== Sps1, Inactive selenide, water dikinase-like protein, Drosophila melanogaster ==

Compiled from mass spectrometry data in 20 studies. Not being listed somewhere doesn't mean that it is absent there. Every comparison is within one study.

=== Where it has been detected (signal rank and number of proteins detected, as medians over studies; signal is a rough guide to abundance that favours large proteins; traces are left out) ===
S2R+ cells; rank 290 of 4200 (1 study)
S2 cells (Drosophila melanogaster with Cricket paralysis virus); rank 190 of 1400 (1 study)
S2 cells; rank 220 of 1400 (1 study)
preblastoderm embryo extract; rank 320 of 2500 (1 study)
head; rank 490 of 4600 (4 studies, 460 to 990)
testis; rank 630 of 5700 (1 study)
midgut; rank 610 of 2400 (1 study)
larva; rank 930 of 5100 (2 studies, 690 to 1200)
whole body; rank 950 of 4900 (2 studies, 910 to 990)
prepupa; rank 1500 of 6900 (1 study)
male accessory gland; rank 1000 of 1600 (1 study)
flight muscle; rank 1400 of 2200 (1 study)

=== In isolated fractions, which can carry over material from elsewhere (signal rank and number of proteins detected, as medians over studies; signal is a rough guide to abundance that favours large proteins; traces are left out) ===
L2-4 cells, soluble nuclear extract; rank 230 of 3800 (1 study)
embryo, nucleus; rank 280 of 3600 (1 study)
Kc167 cells, nucleus; rank 340 of 3600 (1 study)
L2-4 cells, chromatin; rank 380 of 3400 (1 study)
brain, mitochondria; rank 470 of 2000 (1 study)
L2-4 cells, cytoplasm; rank 670 of 3300 (1 study)
L2-4 cells, membranes; rank 940 of 3900 (1 study)
L2-4 cells, final pellet; rank 900 of 3300 (1 study)

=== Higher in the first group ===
P. entomophila infection (16 h) vs uninfected — dissected guts of adult male Drosophila melanogaster — 1.6x (n=5)
P. entomophila infection (16 h) vs uninfected — dissected guts of adult female Drosophila melanogaster — 2.2x (n=5)

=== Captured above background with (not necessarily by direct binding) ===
cytosolic V5-TurboID vs lacZ without TurboID — NeutrAvidin pull-downs of biotinylated proteins from fat body of Drosophila melanogaster larvae 0 h after wing imaginal disc ablation — 25x (n=3)
cytosolic V5-TurboID vs lacZ without TurboID — NeutrAvidin pull-downs of biotinylated proteins from fat body of non-ablated Drosophila melanogaster larvae, sampled at the 0 h time point — 29x (n=3)